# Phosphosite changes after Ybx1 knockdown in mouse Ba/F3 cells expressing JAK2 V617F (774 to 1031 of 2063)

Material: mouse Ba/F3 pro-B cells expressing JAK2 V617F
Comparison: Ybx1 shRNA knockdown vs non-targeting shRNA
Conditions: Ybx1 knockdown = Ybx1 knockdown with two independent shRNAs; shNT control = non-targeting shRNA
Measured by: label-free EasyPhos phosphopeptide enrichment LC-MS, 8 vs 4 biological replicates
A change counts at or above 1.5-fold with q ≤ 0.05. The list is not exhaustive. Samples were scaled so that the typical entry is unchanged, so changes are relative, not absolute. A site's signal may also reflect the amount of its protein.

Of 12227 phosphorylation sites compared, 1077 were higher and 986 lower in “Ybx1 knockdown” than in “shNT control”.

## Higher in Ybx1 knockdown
Sipa1l1 T1552 [Q8C0T5]; 2.1-fold, 8/8 agree
Cers2 S349 [Q924Z4]; 2.1-fold, 6/6 agree
Orc1 S376 [Q9Z1N2]; 2.1-fold, 8/8 agree
Dnmt3b S114 [O88509]; 2.1-fold, 6/7 agree
Arpp19 S104 [P56212]; 2.1-fold, 8/8 agree
Cdca2 S286 [Q14B71]; 2.1-fold, 8/8 agree
Gys1 S645 [Q9Z1E4]; 2.1-fold, 8/8 agree
Agfg1 T177 [Q8K2K6]; 2.1-fold, 8/8 agree
Supt6h S91 [Q62383]; 2.1-fold, 8/8 agree
Camsap1 S499 [A2AHC3]; 2.1-fold, 7/7 agree
Srbd1 S165 [Q497V5]; 2.1-fold, 8/8 agree
Cbx3 S99 [P23198]; 2.1-fold, 7/7 agree
Dennd1b S633 [Q3U1T9]; 2.1-fold, 7/8 agree
Prrc2a S1002 [Q7TSC1]; 2.1-fold, 8/8 agree
Dtl S675 [Q3TLR7]; 2.1-fold, 6/6 agree
Lst1 S73 [O08843]; 2.1-fold, 8/8 agree
Hip1r Y126 and/or Y133 and/or T134 [Q9JKY5]; 2.1-fold, 8/8 agree
Iws1 S386 [Q8C1D8]; 2.1-fold, 8/8 agree
Slx4 S1382 [Q6P1D7]; 2.1-fold, 8/8 agree
Mark2 S618 [Q05512]; 2.1-fold, 7/7 agree
Lmtk2 S1366 [Q3TYD6]; 2.1-fold, 8/8 agree
Eif1ad S136 [Q3THJ3]; 2.1-fold, 7/7 agree
Psrc1 S65 and/or S70 [Q9D0P7]; 2.1-fold, 8/8 agree
Dennd4c S1659 [A6H8H2]; 2.1-fold, 8/8 agree
Mtcl2 S1162 [E1U8D0]; 2.1-fold, 3/3 agree
Nmt1 S69 [O70310]; 2.1-fold, 8/8 agree
FAM120A S511 [Q6A0A9]; 2.1-fold, 7/7 agree
Bcl7c T128 [O08664]; 2.1-fold, 5/5 agree
Iws1 S384 [Q8C1D8]; 2.1-fold, 8/8 agree
Atxn10 S430 [P28658]; 2.1-fold, 5/5 agree
Ybx3 S2 [Q9JKB3]; 2.1-fold, 8/8 agree
Gripap1 S634 [Q8VD04]; 2.1-fold, 6/6 agree
Dennd4c S1656 [A6H8H2]; 2.1-fold, 8/8 agree
Sgo2a S344 [Q7TSY8]; 2.1-fold, 8/8 agree
Zeb2 S36 and/or T38 [Q9R0G7]; 2.1-fold, 8/8 agree
Jpt1 S77 [P97825]; 2.1-fold, 3/3 agree
Mdc1 S442 [Q5PSV9]; 2.1-fold, 7/7 agree
Srsf11 S14 [E9Q6E5]; 2.1-fold, 8/8 agree
Camsap1 S502 [A2AHC3]; 2.1-fold, 8/8 agree
Relch S170 [Q148V7]; 2.1-fold, 8/8 agree
Mier3 S123 [Q3UHF3]; 2.1-fold, 8/8 agree
Septin1 S206 [P42209]; 2.1-fold, 4/4 agree
Sipa1l1 S1624 [Q8C0T5]; 2.1-fold, 8/8 agree
Rps6 T241 [P62754]; 2.1-fold, 8/8 agree
Pcyt1a S315 [P49586]; 2.1-fold, 8/8 agree
Ercc6l T1073 [Q8BHK9]; 2-fold, 8/8 agree
Slc23a2 S78 and/or S81 [Q9EPR4]; 2-fold, 6/6 agree
Wrn S1045 [O09053]; 2-fold, 8/8 agree
Dlgap5 T617 and/or S620 [Q8K4R9]; 2-fold, 8/8 agree
Cnnm4 S684 [Q69ZF7]; 2-fold, 7/7 agree
Vcpip1 T760 [Q8CDG3]; 2-fold, 8/8 agree
Sipa1l1 S210 [Q8C0T5]; 2-fold, 6/6 agree
Iws1 S209 [Q8C1D8]; 2-fold, 8/8 agree
Ulk1 S715 [O70405]; 2-fold, 8/8 agree
Smarca4 S613 [Q3TKT4]; 2-fold, 8/8 agree
Slc9a6 S622 [A1L3P4]; 2-fold, 7/7 agree
Rfc1 T109 [P35601]; 2-fold, 8/8 agree
Srsf6 S299 [Q3TWW8]; 2-fold, 6/6 agree
Ercc6l S864 [Q8BHK9]; 2-fold, 7/8 agree
Znhit3 S76 [Q9CQK1]; 2-fold, 8/8 agree
Rnf6 S183 [Q9DBU5]; 2-fold, 8/8 agree
Arhgef11 T698 [Q68FM7]; 2-fold, 8/8 agree
Wrn S1049 [O09053]; 2-fold, 8/8 agree
Eif2ak4 S554 [Q9QZ05]; 2-fold, 8/8 agree
Fyttd1 S23 [Q91Z49]; 2-fold, 8/8 agree
Usp48 S904 [Q3V0C5]; 2-fold, 7/7 agree
Ercc6l T1037 [Q8BHK9]; 2-fold, 7/7 agree
Lmnb1 S394 [P14733]; 2-fold, 8/8 agree
Esf1 S688 [Q3V1V3]; 2-fold, 8/8 agree
Sfmbt1 S772 [Q9JMD1]; 2-fold, 8/8 agree
Dock2 S1782 [Q8C3J5]; 2-fold, 6/6 agree
Sirt1 S530 [Q923E4]; 2-fold, 8/8 agree
Dtl T507 [Q3TLR7]; 2-fold, 7/7 agree
Cenpc S737 [P49452]; 2-fold, 8/8 agree
Casp7 S16 [P97864]; 2-fold, 8/8 agree
Stt3b S496 [Q3TDQ1]; 2-fold, 8/8 agree
Topors S1016 [Q80Z37]; 2-fold, 8/8 agree
Relch S167 [Q148V7]; 2-fold, 2/2 agree
Dennd1b S517 [Q3U1T9]; 2-fold, 8/8 agree
Bcl7c T118 [O08664]; 2-fold, 6/6 agree
Anks1a S903 [P59672]; 2-fold, 8/8 agree
Orc1 S377 [Q9Z1N2]; 2-fold, 8/8 agree
Setd1b S1283 and/or S1301 [Q8CFT2]; 2-fold, 8/8 agree
Mtcl2 S1536 [E1U8D0]; 2-fold, 8/8 agree
Dock8 S905 [Q8C147]; 2-fold, 8/8 agree
Nktr S255 [P30415]; 2-fold, 8/8 agree
Xrn2 S499 [Q9DBR1]; 2-fold, 8/8 agree
Leo1 S198 [Q5XJE5]; 2-fold, 8/8 agree
Cog5 S166 [Q8C0L8]; 2-fold, 8/8 agree
Xrn2 S501 [Q9DBR1]; 2-fold, 8/8 agree
Nedd4l S512 [Q8CFI0]; 2-fold, 6/6 agree
Mrtfb S535 and/or S537 [P59759]; 2-fold, 6/6 agree
Zeb2 S731 [Q9R0G7]; 2-fold, 8/8 agree
Ube2o S110 [Q6ZPJ3]; 2-fold, 8/8 agree
Ulk1 S450 [O70405]; 2-fold, 7/7 agree
Ythdc2 S1238 [B2RR83]; 2-fold, 8/8 agree
Rif1 T394 [Q6PR54]; 2-fold, 7/7 agree
Bod1l S2920 [E9Q6J5]; 2-fold, 6/6 agree
Thrap3 S315 [Q569Z6]; 2-fold, 8/8 agree
Sipa1l1 S1487 [Q8C0T5]; 2-fold, 8/8 agree
Khdrbs1 T33 [Q60749]; 2-fold, 8/8 agree
Ppp1r2 S123 [Q9DCL8]; 2-fold, 5/5 agree
Habp4 S108 [Q9JKS5]; 2-fold, 8/8 agree
Psmd2 T9 [Q8VDM4]; 2-fold, 8/8 agree
Iws1 S321 [Q8C1D8]; 2-fold, 8/8 agree
Huwe1 T3833 [Q7TMY8]; 2-fold, 7/7 agree
Eef2k S476 [O08796]; 2-fold, 8/8 agree
Hnrnpa3 S359 [Q8BG05]; 1.9-fold, 8/8 agree
Znf704 S447 [Q9ERQ3]; 1.9-fold, 4/4 agree
Ankrd27 S634 [Q3UMR0]; 1.9-fold, 8/8 agree
Kif4 S1002 [P33174]; 1.9-fold, 7/7 agree
Uvrag S497 [Q8K245]; 1.9-fold, 7/7 agree
Cdk6 S319 [Q64261]; 1.9-fold, 4/4 agree
Pola1 T204 [P33609]; 1.9-fold, 7/7 agree
Rfc1 S250 [P35601]; 1.9-fold, 8/8 agree
Coro1a T424 [O89053]; 1.9-fold, 5/5 agree
Dnmt1 S19 [P13864]; 1.9-fold, 3/3 agree
Chaf1b S422 [Q9D0N7]; 1.9-fold, 8/8 agree
Ep400 S927 [Q8CHI8]; 1.9-fold, 6/6 agree
Trpm7 T555 [Q923J1]; 1.9-fold, 6/6 agree
Rnf113a2 S329 and/or T330 [Q14B01]; 1.9-fold, 2/2 agree
Spag9 S308 [Q58A65]; 1.9-fold, 7/7 agree
Arhgap28 S63 [Q8BN58]; 1.9-fold, 3/3 agree
Luc7l3 T238 [Q5SUF2]; 1.9-fold, 8/8 agree
Mindy3 S124 [Q9CV28]; 1.9-fold, 7/7 agree
Nav1 S759 [Q8CH77]; 1.9-fold, 8/8 agree
Scrib S1551 [Q80U72]; 1.9-fold, 6/6 agree
Mast3 S1289 [Q3U214]; 1.9-fold, 8/8 agree
Rnf214 S506 [Q8BFU3]; 1.9-fold, 8/8 agree

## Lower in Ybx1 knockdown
Ahdc1 S46 [Q6PAL7]; 2.1-fold, 3/3 agree
Rhbdf2 S295 [Q80WQ6]; 2.1-fold, 8/8 agree
Nfatc2 S110 [Q60591]; 2.1-fold, 8/8 agree
Eps15l1 S241 [Q60902]; 2.1-fold, 5/5 agree
Sobp S627 [Q0P5V2]; 2.1-fold, 5/5 agree
Cipc S215 [Q8R0W1]; 2.1-fold, 6/6 agree
Rhbdf2 S298 [Q80WQ6]; 2.1-fold, 8/8 agree
Hivep1 S799 [Q03172]; 2.1-fold, 4/4 agree
Sec23ip S748 [Q6NZC7]; 2.1-fold, 8/8 agree
Reep4 S152 [Q8K072]; 2.1-fold, 8/8 agree
Snrk S569 [Q8VDU5]; 2.1-fold, 8/8 agree
Psrc1 S22 and/or S26 [Q9D0P7]; 2.1-fold, 3/3 agree
Rexo1 S353 [Q7TT28]; 2.1-fold, 8/8 agree
Pmm1 S242 [O35621]; 2.1-fold, 2/2 agree
Ivns1abp T330 [Q920Q8]; 2.1-fold, 5/5 agree
Tax1bp1 S240 [Q3UKC1]; 2.1-fold, 8/8 agree
Slc20a2 S256 [Q80UP8]; 2.1-fold, 5/5 agree
Tnip1 S279 [Q9WUU8]; 2.1-fold, 7/7 agree
Inf2 S1186 [Q0GNC1]; 2.1-fold, 8/8 agree
P2ry14 T337 [Q9ESG6]; 2.1-fold, 8/8 agree
Ampd2 S45 [Q9DBT5]; 2.1-fold, 4/4 agree
Zfyve16 S310 [Q80U44]; 2.1-fold, 8/8 agree
Pgm3 S64 [Q9CYR6]; 2-fold, 7/7 agree
Mllt1 S463 [Q9ERL0]; 2-fold, 8/8 agree
Axin1 S492 [O35625]; 2-fold, 6/6 agree
Mcm6 S13 [P97311]; 2-fold, 8/8 agree
Ap4e1 S962 [Q80V94]; 2-fold, 5/5 agree
Top2b T1269 [Q64511]; 2-fold, 4/4 agree
Csf2rb S754 [P26955]; 2-fold, 8/8 agree
Pag1 S247 [Q3U1F9]; 2-fold, 8/8 agree
Braf S135 [P28028]; 2-fold, 7/7 agree
Scaf4 S717 [Q7TSH6]; 2-fold, 8/8 agree
Scaf11 S827 [E9PZM7]; 2-fold, 5/5 agree
Ncor1 S1207 [Q60974]; 2-fold, 4/4 agree
Slc9a1 S707 [Q61165]; 2-fold, 8/8 agree
Map1b S1251 [P14873]; 2-fold, 7/7 agree
Hemgn S241 [Q9ERZ0]; 2-fold, 8/8 agree
Iqsec1 S223 [Q8R0S2]; 2-fold, 5/5 agree
Atp13a3 S813 [Q5XF89]; 2-fold, 8/8 agree
Arhgef6 S487 [Q8K4I3]; 2-fold, 8/8 agree
Ythdc1 S309 [E9Q5K9]; 2-fold, 8/8 agree
Htatsf1 S388 [Q8BGC0]; 2-fold, 6/6 agree
Ankzf1 S427 and/or S429 and/or S435 [Q80UU1]; 2-fold, 4/4 agree
Ticrr S1369 [Q8BQ33]; 2-fold, 7/7 agree
Aggf1 S308 [Q7TN31]; 2-fold, 8/8 agree
Fam83h S948 [Q148V8]; 2-fold, 3/3 agree
Clta S104 [O08585]; 2-fold, 5/5 agree
Slc16a6 S325 [B1AT66]; 2-fold, 8/8 agree
Foxo3 S279 [Q9WVH4]; 2-fold, 8/8 agree
Kdm5b S1384 [Q80Y84]; 2-fold, 7/7 agree
Gmip S365 [Q6PGG2]; 2-fold, 4/4 agree
Srrm2 S1194 [Q8BTI8]; 2-fold, 4/4 agree
Scaf11 S821 [E9PZM7]; 2-fold, 7/7 agree
Ubr5 S2005 [Q80TP3]; 2-fold, 8/8 agree
Setd1a S1255 [E9PYH6]; 2-fold, 7/7 agree
Lat S199 [O54957]; 2-fold, 8/8 agree
Pgam1 Y92 [Q9DBJ1]; 2-fold, 7/7 agree
Sp110 S214 [Q8BVK9]; 2-fold, 7/7 agree
Trappc12 S338 [Q8K2L8]; 2-fold, 5/5 agree
Sash3 S140 [Q8K352]; 2-fold, 4/4 agree
Tbc1d16 S382 [A2ABG4]; 2-fold, 7/7 agree
Kif20b S950 [Q80WE4]; 2-fold, 8/8 agree
Wdr89 S376 [Q9D0R9]; 2-fold, 5/5 agree
Cep170b S421 [Q80U49]; 2-fold, 7/7 agree
Prag1 S687 [Q571I4]; 2-fold, 6/6 agree
Kmt2c S2811 [Q8BRH4]; 2-fold, 4/4 agree
Tarbp2 S151 [P97473]; 2-fold, 7/7 agree
Hsp90b1 S306 [P08113]; 2-fold, 8/8 agree
Nipbl S350 [Q6KCD5]; 2-fold, 5/5 agree
Hp1bp3 S157 [Q3TEA8]; 2-fold, 7/7 agree
Optn S297 and/or S300 [Q8K3K8]; 2-fold, 7/7 agree
Srrm2 S851 [Q8BTI8]; 2-fold, 8/8 agree
Cpap S748 [Q569L8]; 2-fold, 6/6 agree
Tax1bp1 S138 [Q3UKC1]; 2-fold, 8/8 agree
Sh2b3 S102 [O09039]; 1.9-fold, 7/7 agree
Rbm15b T529 [Q6PHZ5]; 1.9-fold, 8/8 agree
Ncor2 S1929 [Q9WU42]; 1.9-fold, 5/5 agree
Flna S2180 [Q8BTM8]; 1.9-fold, 8/8 agree
Slc4a7 S960 [Q8BTY2]; 1.9-fold, 8/8 agree
Luc7l3 S431 [Q5SUF2]; 1.9-fold, 8/8 agree
Lmna S17 [P48678]; 1.9-fold, 6/6 agree
Mpp1 S5 [P70290]; 1.9-fold, 4/4 agree
Ep300 S1037 [B2RWS6]; 1.9-fold, 4/5 agree
Uhrf1 S161 [Q8VDF2]; 1.9-fold, 8/8 agree
Prkd2 S206 [Q8BZ03]; 1.9-fold, 5/5 agree
Zfyve16 S906 [Q80U44]; 1.9-fold, 8/8 agree
Srrm2 S2084 [Q8BTI8]; 1.9-fold, 8/8 agree
Sfr1 S115 [Q8BP27]; 1.9-fold, 8/8 agree
Fkbp1a S9 [P26883]; 1.9-fold, 4/4 agree
Scaf1 T923 [Q5U4C3]; 1.9-fold, 8/8 agree
Tcof1 S1077 [O08784]; 1.9-fold, 7/7 agree
Bcl2l14 S44 [Q9CPT0]; 1.9-fold, 8/8 agree
Rbm7 S136 [Q9CQT2]; 1.9-fold, 8/8 agree
Zdhhc8 S300 [Q5Y5T5]; 1.9-fold, 6/6 agree
Fbxo5 S157 [Q7TSG3]; 1.9-fold, 7/7 agree
Zbtb38 S626 [Q3LR78]; 1.9-fold, 8/8 agree
Lcp1 S5 [Q61233]; 1.9-fold, 8/8 agree
Zfpm1 S397 [O35615]; 1.9-fold, 3/3 agree
Susd3 S202 and/or T205 [Q9D176]; 1.9-fold, 3/3 agree
Kif21b S1217 [Q9QXL1]; 1.9-fold, 8/8 agree
Tmem265 S45 [E9Q8G3]; 1.9-fold, 8/8 agree
Map2k7 S35 [Q8CE90]; 1.9-fold, 6/6 agree
Cast S219 [P51125]; 1.9-fold, 8/8 agree
Pdzd2 S2288 [E9Q1M1]; 1.9-fold, 5/5 agree
Septin6 T418 [Q9R1T4]; 1.9-fold, 4/4 agree
Slc4a7 S275 [Q8BTY2]; 1.9-fold, 3/3 agree
Rhbdf2 S293 [Q80WQ6]; 1.9-fold, 8/8 agree
Mia2 S1271 [Q91ZV0]; 1.9-fold, 8/8 agree
Parp2 S32 [O88554]; 1.9-fold, 8/8 agree
Chd8 S2040 [Q09XV5]; 1.9-fold, 8/8 agree
Fam83h S926 [Q148V8]; 1.9-fold, 8/8 agree
Wwc2 S1017 [Q6NXJ0]; 1.9-fold, 8/8 agree
Ndrg1 S2 [Q62433]; 1.9-fold, 7/7 agree
Rrp15 S265 [Q9CYX7]; 1.9-fold, 8/8 agree
Map3k1 S142 [P53349]; 1.9-fold, 7/7 agree
Cdv3 S90 [Q4VAA2]; 1.9-fold, 4/4 agree
Supt5h T793 [O55201]; 1.9-fold, 8/8 agree
Alkbh1 S378 [P0CB42]; 1.9-fold, 8/8 agree
Ikzf5 S309 [Q8BU00]; 1.9-fold, 4/4 agree
Fam83h S522 [Q148V8]; 1.9-fold, 7/7 agree
Adam17 S794 [Q9Z0F8]; 1.9-fold, 8/8 agree
Foxk1 S87 [P42128]; 1.9-fold, 8/8 agree
Hdac5 S660 [Q9Z2V6]; 1.9-fold, 5/5 agree
Zfyve16 S884 [Q80U44]; 1.9-fold, 8/8 agree
Plekha7 S553 [Q3UIL6]; 1.9-fold, 8/8 agree
Slc2a3 S482 [P32037]; 1.9-fold, 4/4 agree
Rpl29 S138 [P47915]; 1.9-fold, 8/8 agree
Cep170b S1347 [Q80U49]; 1.9-fold, 3/3 agree
Arnt S77 [P53762]; 1.9-fold, 8/8 agree